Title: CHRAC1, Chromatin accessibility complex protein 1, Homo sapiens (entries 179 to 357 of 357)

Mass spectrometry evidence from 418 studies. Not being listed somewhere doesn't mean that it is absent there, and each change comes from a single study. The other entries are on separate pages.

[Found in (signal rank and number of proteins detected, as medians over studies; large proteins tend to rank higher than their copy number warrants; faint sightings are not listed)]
* JHOC-5 cells	no. 3100 of 5100 (1 study)
* MOLT-4 cells	no. 3200 of 5600 (2 studies, 3100 to 3400)
* IGROV1 cells	no. 3100 of 5200 (1 study)
* ChiPS4 cells	no. 2700 of 3900 (1 study)
* SUM159PT cells	no. 3200 of 5400 (2 studies, 2700 to 3600)
* jejunal enteroids	no. 3600 of 6700 (1 study)
* double-positive cells	no. 3300 of 5800 (1 study)
* NCI-H292 cells	no. 3400 of 6000 (1 study)
* leukemic stem/progenitor cells	no. 3900 of 7800 (1 study)
* RPMI 8226 cells	no. 3000 of 4900 (1 study)
* Kasumi-1 cells	no. 3100 of 5000 (2 studies, 2400 to 3800)
* A549-ACE2 cells	no. 3100 of 5100 (1 study)
* SU.86.86 cells	no. 3900 of 7900 (1 study)
* OCI-AML2 cells	no. 3400 of 6100 (1 study)
* H4 cells	no. 3200 of 5100 (1 study)
* mobilized peripheral blood CD34+ cells	no. 4000 of 8300 (1 study)
* KYSE-270 cells	no. 4000 of 8300 (1 study)
* H9 embryonic stem cells	no. 3000 of 4600 (1 study)
* brain microvascular endothelial cells	no. 3300 of 5300 (3 studies, 3200 to 3700)
* OCI-AML3 cells	no. 2900 of 4300 (3 studies, 2000 to 3300)
* SK-OV-3 cells	no. 3100 of 4800 (1 study)
* VCaP cells	no. 3800 of 7100 (1 study)
* KG-1 cells	no. 3500 of 6000 (1 study)
* A431 cells	no. 4000 of 7900 (3 studies, 1400 to 5300)
* A1847 cells	no. 3000 of 4400 (1 study)
* U937 cells	no. 3200 of 4700 (2 studies, 2100 to 4300)
* SH-SY5Y cells	no. 3900 of 7300 (8 studies, middle half 2500 to 4800)
* MDA-MB-468 cells	no. 4300 of 8800 (2 studies, 3700 to 4900)
* PNT1A cells	no. 3400 of 5300 (1 study)
* Caco-2 cells (Homo sapiens with Severe acute respiratory syndrome coronavirus 2)	no. 3100 of 4500 (1 study)
* naive T cells	no. 3400 of 5400 (1 study)
* KG-1a cells	no. 3600 of 6000 (1 study)
* neural stem cells	no. 4300 of 8400 (2 studies, 3600 to 5000)
* Ewing sarcoma xenograft tumors (Homo sapiens with Mus musculus)	no. 3500 of 5600 (1 study)
* luminal progenitor cells	no. 3600 of 5800 (1 study)
* PLB-985 cells	no. 3700 of 5900 (1 study)
* Mono-Mac-6 cells	no. 3700 of 6000 (1 study)
* cervical squamous cell carcinoma cells	no. 3900 of 6300 (1 study)
* colon goblet cells	no. 4000 of 6800 (1 study)
* KM12C cells	no. 4100 of 6800 (1 study)
* memory T cells	no. 3700 of 5500 (1 study)
* embryonic stem cells	no. 4500 of 8100 (4 studies, 1800 to 5300)
* SKOV3-IP1 cells	no. 4000 of 6300 (1 study)
* cultured cancer cells	no. 4600 of 8300 (1 study)
* GAMG cells	no. 4300 of 7400 (1 study)
* N/TERT-1 keratinocytes	no. 4200 of 6900 (1 study)
* neurons	no. 3800 of 5800 (1 study)
* LS180 cells	no. 5300 of 11000 (1 study)
* low-grade serous ovarian carcinoma cell lines	no. 3800 of 5500 (1 study)
* bone marrow mesenchymal stromal cells	no. 3900 of 5800 (1 study)
* SKM-1 cells	no. 4000 of 6000 (1 study)
* Huh7 cells (Homo sapiens with Severe acute respiratory syndrome coronavirus 2)	no. 4500 of 7600 (1 study)
* liver sinusoidal endothelial cells	no. 4300 of 6800 (1 study)
* MM6 cells	no. 4000 of 5900 (1 study)
* gastric cancer cell lines	no. 4500 of 7500 (1 study)
* WM239A cells	no. 4400 of 7100 (1 study)
* ME-1 cells	no. 4000 of 5800 (1 study)
* umbilical vein endothelial cells	no. 4300 of 6500 (1 study)
* OECM-1 cells	no. 4500 of 6700 (1 study)
* SK-MEL-28 cells	no. 5800 of 11000 (1 study)
* LNCaP AI cells	no. 4600 of 6700 (1 study)
* Ishikawa cells	no. 4700 of 6800 (1 study)
* endothelial colony forming cells	no. 5200 of 8300 (1 study)
* NALM-6 cells	no. 5200 of 8100 (1 study)
* SNU-C5 cells (Homo sapiens with Escherichia coli)	no. 5600 of 9100 (1 study)
* Merkel cell carcinoma xenograft tumor (Homo sapiens with Mus musculus)	no. 6100 of 11000 (1 study)
* mesenchymal stem cells	no. 5100 of 7500 (1 study)
* SNU-C5 cells	no. 5300 of 8000 (1 study)
* Ewing sarcoma cells	no. 5100 of 7300 (1 study)
* embryoid bodies	no. 5700 of 9000 (1 study)
* TT cells	no. 5500 of 8100 (1 study)
* lung	no. 6000 of 9800 (2 studies, 5300 to 6800)
* foreskin fibroblasts	no. 6200 of 9000 (1 study)

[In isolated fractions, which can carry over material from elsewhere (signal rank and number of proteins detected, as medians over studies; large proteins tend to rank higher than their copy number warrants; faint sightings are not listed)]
* MDA-MB-231 cells, membranes	no. 570 of 4300 (1 study)
* BEAS-2B cells, nucleus	no. 700 of 3600 (1 study)
* SU-DHL-5 cells, chromatin	no. 800 of 3400 (1 study)
* BLaER1 cells, chromatin	no. 950 of 4800 (1 study)
* HEK293F cells, nucleus	no. 1200 of 5100 (1 study)
* IMR-90 cells, soluble fraction	no. 1500 of 7100 (1 study)

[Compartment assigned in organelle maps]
* cytosol (UniProt gives nucleus)	U2OS cells, A549 cells
* nucleus	NCI-H1568 cells, NCI-H1975 cells, HEK293 cells
* nucleus, including speckles	HCC827 cells

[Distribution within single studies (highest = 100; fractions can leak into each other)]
* HCC1143 cells 100, MCF7 cells 67, T47D cells 64, HCC1419 cells 61, down to HCC38 cells 39
* SIG-M5 cells 100, OCI-AML5 cells 85, HEL92.1.7 cells 84, RS4;11 cells 78, down to SD-1 cells 29
* RPMI-7951 cells 100, A375 cells 85, SH-4 cells 80, SK-MEL-3 cells 43, down to G-361 cells 34
* COR-L24 cells 100, SU.86.86 cells 53, KYSE-270 cells 50, TT cells 21
* PH5CH hepatocytes 100, HLE cells 44, SNU-387 cells 42, SNU-182 cells 37, down to PLC/PRF/5 cells 11
* PH5CH-LTm cells 100, PH5CM-LTb1 cells 94, PH5CH cells 80, HLE cells 35, down to PLC/PRF/5 cells 9
* ES-2 cells 100, KURAMOCHI cells 80, CaOV3 cells 73, A2780 cells 63, down to SK-OV-3 cells 40
* fractions of MDA-MB-231 cells: large extracellular vesicles 100, blebbisomes 19, motile vesicles 18, small extracellular vesicles 16

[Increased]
* chromatin fraction of human BLaER1 cells; 24 h after induction vs uninduced, both DMSO vehicle: 1.7-fold (n=3)
* surgically resected breast tissue from patients with triple-negative breast cancer; triple-negative breast tumor vs matched adjacent non-tumor tissue: 1.6-fold (n=9)
* cultured human cells; FBL knockdown vs scrambled control, 96 h: 2.1-fold (n=3)
* laser-microdissected epithelial cells from human fallopian tube lesions and high-grade serous carcinoma; invasive carcinoma vs FOXJ1-negative epithelium: 1.7-fold (n=6)
* crude chromatin fraction of human HEK293 cells; heat shock vs control: 1.6-fold (n=3)
* human induced pluripotent stem cells 201B7 vs human dermal fibroblasts HDF1388 in culture; iPSC 201B7 vs parental dermal fibroblasts: 3.6-fold (n=3)
* human Jurkat T cells; activation for 6 h vs unstimulated: 1.5-fold (n=3)
* human K029A melanoma cells; chronic BRAF-inhibitor resistant vs parental, both DMSO-treated: 1.5-fold (n=3)
* early-stage non-small cell lung cancer tumours; squamous cell carcinoma vs adenocarcinoma: 1.4-fold (n=32)
* early-stage non-small cell lung cancer tumours; large cell neuroendocrine carcinoma vs adenocarcinoma: 1.4-fold (n=10)
* human PaTu-8902 pancreatic cancer cells; 5 uM brequinar (7 days) vs DMSO: 1.6-fold (n=3)
* single human PC3 prostate cancer cells; cisplatin-induced drug-resistant cells vs parental: 1.6-fold (n=72)
* culture supernatant of human THP-1 cells; TNF plus cycloheximide (24 h) vs before treatment: 1.8-fold (n=4)
* PMA-differentiated human THP-1 macrophages; M1-like polarization (IFN-gamma + LPS) vs M0 macrophages: 1.5-fold (n=3)

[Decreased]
* human 1BR3-hTERT immortalized fibroblasts; 6 Gy irradiation (48 h) vs untreated, in PBRM1 knockout cells: 1.9-fold (n=2)
* human 22Rv1 prostate cancer cells vs human RWPE-1 benign prostate epithelial cells; 22Rv1 prostate cancer cells vs benign RWPE-1 cells, both in MEM: 1.7-fold (n=3)
* human A549 lung adenocarcinoma cells; bleomycin (60 ug/mL, 72 h) vs DMSO control: 1.7-fold (n=5)
* human A549 lung carcinoma cells; cisplatin vs dimethylformamide vehicle: 2.1-fold (n=5)
* human A549 lung epithelial cells carrying an ISG15-promoter Renilla reporter (AIR cells); IFN-beta deltaS13 10x vs mock: 1.5-fold (n=3)
* human neural stem cells differentiated in culture for 14 days vs human neural stem cells in culture; 14 days of differentiation (PBS) vs undifferentiated: 2.4-fold (n=3)
* human EW-7 Ewing sarcoma cells with doxycycline-inducible EWSR1-FLI1 shRNA; doxycycline-induced EWSR1-FLI1 knockdown vs untreated: 1.6-fold (n=3)
* patient-derived GNS166 glioma stem cells cultured as adherent neural stem cell cultures; 5 µM FRB44 vs untreated: 1.6-fold (n=4)
* human HCC827 lung adenocarcinoma cells; gefitinib-resistant HCC827/GR vs parental HCC827: 1.9-fold (n=3)
* human HEK293T cells; abasic-modified miR-34a vs negative control siRNA: 1.3-fold (n=5)
* human HT-1080 fibrosarcoma cells; miR-940 overexpression vs control pre-miR transfection: quantified only in control miR (n=4)
* NP-40-soluble fraction of human IMR90 lung fibroblasts; replicative senescent vs proliferative: 2.1-fold (n=4)
* NP-40-soluble fraction of human IMR90 lung fibroblasts; replicative senescent vs proliferative, both ATP-supplemented: 2-fold (n=4)
* total lysate of human IMR90 lung fibroblasts; replicative senescent vs proliferative: 2-fold (n=4)
* proliferative early-passage human IMR90 lung fibroblasts; serum starvation (0.01% FBS, 1 day) vs complete medium: 2.3-fold (n=3)
* human hiPSC-derived Ngn2-induced neurons vs human hiPSCs; Ngn2-induced neurons (18 days) vs hiPSCs: 44-fold (n=2)
* H9 human embryonic stem cells differentiating into induced neurons by NGN2 induction; day 4 vs day 0 of neuronal differentiation: 1.4-fold (n=2)
* H9 human embryonic stem cells differentiating into induced neurons by NGN2 induction; day 6 vs day 0 of neuronal differentiation: 1.6-fold (n=2)
* H9 human embryonic stem cells differentiating into induced neurons by NGN2 induction; day 8 vs day 0 of neuronal differentiation: 1.5-fold (n=2)
* H9 human embryonic stem cells differentiating into induced neurons by NGN2 induction; day 10 vs day 0 of neuronal differentiation: 1.8-fold (n=2)
* H9 human embryonic stem cells differentiating into induced neurons by NGN2 induction; day 12 vs day 0 of neuronal differentiation: 2.1-fold (n=2)
* human iPSC-derived endothelial cells vs human induced pluripotent stem cells; iPSC-derived endothelial cells (day 21) vs undifferentiated iPSCs: 2.1-fold (n=3)
* human induced pluripotent stem cells differentiated into keratinocytes in culture; day 17 of differentiation vs day 0: 1.6-fold (n=5)
* human KOLF2.1J iPSCs differentiated into neurons in culture; day 7 of neuronal differentiation vs undifferentiated iPSCs: 8.3-fold (n=5)
* human KOLF2.1J iPSCs differentiated into neurons in culture; day 10 of neuronal differentiation vs undifferentiated iPSCs: quantified only in day 0 (n=5)
* human KOLF2.1J iPSCs differentiated into neurons in culture; day 14 of neuronal differentiation vs undifferentiated iPSCs: quantified only in day 0 (n=5)
* human KOLF2.1J iPSCs differentiated into neurons in culture; day 21 of neuronal differentiation vs undifferentiated iPSCs: quantified only in day 0 (n=5)
* human Ff-I01 iPSCs differentiated into hepatocyte-like cells in 2D culture; day 4 of differentiation vs day 0 iPSCs: 1.8-fold (n=2)
* human Ff-I01 iPSCs differentiated into hepatocyte-like cells in 2D culture; day 7 of differentiation vs day 0 iPSCs: 1.7-fold (n=3)
* human Ff-I01 iPSCs differentiated into hepatocyte-like cells in 2D culture; day 9 of differentiation vs day 0 iPSCs: 2-fold (n=3)
* human Ff-I01 iPSCs differentiated into hepatocyte-like cells in 2D culture; day 11 of differentiation vs day 0 iPSCs: 2.5-fold (n=3); this study has 3 more such comparisons
* human jejunal enteroids derived from adult stem cells; apical-out suspension culture vs Matrigel culture, both in differentiation medium for 6 days: 6.6-fold (n=4)
* immortalized human KM155C25 skeletal muscle satellite cells; differentiation day 2 (48 h) vs proliferating myoblasts (day -1): 1.4-fold (n=3)
* immortalized human KM155C25 skeletal muscle satellite cells; differentiation day 3 (72 h) vs proliferating myoblasts (day -1): 1.8-fold (n=3)
* immortalized human KM155C25 skeletal muscle satellite cells; differentiation day 4 (96 h) vs proliferating myoblasts (day -1): 2.2-fold (n=3)
* human LNCaP prostate cancer cells vs human RWPE-1 benign prostate epithelial cells; LNCaP prostate cancer cells vs benign RWPE-1 cells, both in MEM: 3.5-fold (n=3)
* human LNCaP cells grown in charcoal-stripped serum medium; 10 nM R1881 vs ethanol vehicle: 1.7-fold (n=3)
* human LNCaP cells; compound T (48 h) vs DMSO: 1.7-fold (n=3)
* human MCF-7 breast cancer cells FACS-sorted from 3D spheroids; co-culture with neural progenitor cells vs spheroids alone: 1.7-fold (n=4)
* single human MDA cells; fixed for 24 h (0.3) vs fresh: 1.5-fold (n=19)
* human MDA-MB-231 triple-negative breast cancer cells; cisplatin-resistant vs cisplatin-sensitive: 1.9-fold (n=3)
* human MDA-MB-231 breast cancer cells; palbociclib (7 days) vs DMSO, in serum-containing medium: 2.4-fold (n=2)
* human MDA-MB-231 breast cancer cells; palbociclib (7 days) vs DMSO, serum-free medium for the last 24 h: 2.1-fold (n=3)
* human MHH-ES-1 Ewing sarcoma cells with doxycycline-inducible EWSR1-FLI1 shRNA; doxycycline-induced EWSR1-FLI1 knockdown vs untreated: 1.5-fold (n=3)
* human high-grade serous ovarian cancer cells; MEK inhibitor (72 h) vs DMSO: 1.6-fold (n=3)
* human PC3 prostate cancer cells vs human RWPE-1 benign prostate epithelial cells; PC3 prostate cancer cells vs benign RWPE-1 cells, both in MEM: 1.7-fold (n=3)
* human PC3 cells; compound T (48 h) vs DMSO: 1.6-fold (n=3)
* human SH-SY5Y neuroblastoma cells; differentiated vs undifferentiated, wild type: quantified only in Undiff WT (n=3)
* human SH-SY5Y neuroblastoma cells; retinoic acid then retinoic acid plus TPA in 10% FBS for 6 days vs undifferentiated: 2.3-fold (n=3)
* human SUM159 breast cancer cells; MZ1-resistant vs parental: 6.7-fold (n=4)
* human SW620 colorectal adenocarcinoma cells; Pladienolide B (1.5 nM, 48 h) vs untreated: 1.4-fold (n=3)
* intact dorsal forebrain-enriched telencephalic organoids grown from human H9 embryonic stem cells; day 60 vs day 40: 1.4-fold (n=3)
* PMA-differentiated human THP-1 macrophages vs human THP-1 cells; PMA-differentiated M0 macrophages vs undifferentiated THP-1 monocytes: 3-fold (n=3)
* human U251 glioblastoma cells under continuous temozolomide treatment; temozolomide for 6 days vs untreated: 2.7-fold (n=5)
* human U251 glioblastoma cells under continuous temozolomide treatment; temozolomide for 10 days vs untreated: 3.5-fold (n=5)
* human U2OS osteosarcoma cells; Nutlin-3a (24 h) vs DMSO, in parental cells: 1.8-fold (n=10)
* human WaGa Merkel cell carcinoma cells; TA shRNA knockdown vs no knockdown, both with doxycycline for 9 days: 1.5-fold (n=3)

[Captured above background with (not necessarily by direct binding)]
* immunoprecipitates from human JJN3 myeloma cells; anti-DCAF1 pull-down vs IgG pull-down, VPR08 (150)-treated cells: quantified only in DCAF1 VPR08 150 (n=3)
* immunoprecipitates from human JJN3 myeloma cells; anti-DCAF1 pull-down vs IgG pull-down, VPR08 (300)-treated cells: quantified only in DCAF1 VPR08 300 (n=3)

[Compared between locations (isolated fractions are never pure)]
* Homo sapiens CD4+ T cells; membrane/organelle fraction vs cytosol, resting cells: 4.1-fold lower (n=3)
* Homo sapiens cultured cells; nucleus vs cytoplasm in mock-infected cells: 8.7-fold higher (n=4)
* Homo sapiens foreskin fibroblasts; nuclear vs cytoplasmic fraction, mock-infected: 2.2-fold higher (n=3)
* Homo sapiens; immortalized HCMEC/D3 cells vs primary HBMVEC: 2.6-fold higher (n=3)
* Homo sapiens HEK293F cells; nuclear fraction vs cytoplasmic fraction: 2.7-fold higher (n=4)
* Homo sapiens; HepG2 cells vs PH5CH hepatocytes: 5.7-fold lower (n=3)
* Homo sapiens; HLE cells vs PH5CH hepatocytes: 2.3-fold lower (n=3)
* Homo sapiens; hiPS cells vs HEK293 cells, both carrying inducible KRAB-dCas9: 2.8-fold higher (n=3)
* human neural stem cells; nucleus vs cytosol: 2.9-fold higher (n=4)
* Homo sapiens; hSYN1::dTomato+ neurons vs SOX2::EGFP+ progenitors at day 40: 2.4-fold lower (n=3)
* Homo sapiens; hSYN1::dTomato+ neurons vs SOX2::EGFP+ progenitors at day 60: 2.1-fold lower (n=3)
* Homo sapiens; hSYN1::dTomato+ neurons vs SOX2::EGFP+ progenitors at day 90: 1.8-fold lower (n=3)
* Homo sapiens; hSYN1::dTomato+ neurons vs SOX2::EGFP+ progenitors at day 120: 1.8-fold lower (n=3)

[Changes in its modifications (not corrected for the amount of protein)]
* K102 acetylation (Q9NRG0): human HAP1 cells; HDAC2 knockout with catalytically inactive HDAC2 vs wild type: 1.9-fold higher (n=3)
* S124 phosphorylation (Q9NRG0): differentiated human SGBS adipocytes at day 12; 2 µM rosiglitazone vs solvent control: 1.5-fold lower (n=4)
* S124 phosphorylation (Q9NRG0): differentiated human SGBS adipocytes at day 12 vs human SGBS preadipocytes; differentiated adipocytes (solvent) vs preadipocytes: 8.8-fold lower (n=4)